## Gallus gallus HID1 domain containing (HID1)

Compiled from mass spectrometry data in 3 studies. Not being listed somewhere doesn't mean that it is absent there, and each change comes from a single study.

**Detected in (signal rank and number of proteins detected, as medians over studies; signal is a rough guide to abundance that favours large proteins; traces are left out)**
* bursa of Fabricius (Gallus gallus with Reticuloendotheliosis virus) — #2800 of 5600 (1 study)
* brain — #3100 of 6300 (1 study)
* DT40 cells — #4200 of 6100 (1 study)